## PE O-16:0_22:2

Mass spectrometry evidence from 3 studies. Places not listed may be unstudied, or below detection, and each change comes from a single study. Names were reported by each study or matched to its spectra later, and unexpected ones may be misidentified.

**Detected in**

  MCF-7 cells (Homo sapiens); 1 study
  A549 cells (Homo sapiens); 1 study
  bone marrow-derived macrophages (Mus musculus); 1 study

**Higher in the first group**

  TLR7 ligand (48 h) vs untreated [bone marrow-derived macrophages differentiated in culture from C57BL/6J mice]: 1.8-fold (n=4)

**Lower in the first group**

  doxycycline vs no doxycycline, full-length NRF2 construct [human A549 lung cancer cells with doxycycline-inducible NRF2 shRNA and rescue construct]: 1.8-fold (n=4)
  doxycycline vs no doxycycline, NRF2 Neh4,5 mutant construct [human A549 lung cancer cells with doxycycline-inducible NRF2 shRNA and rescue construct]: 1.8-fold (n=4)
  TLR3 ligand (48 h) vs untreated [bone marrow-derived macrophages differentiated in culture from C57BL/6J mice]: quantified only in untreated 48 h (n=4)
  TLR4 ligand vs untreated [bone marrow-derived macrophages from C57BL/6J mice, wild-type]: quantified only in untreated (n=4)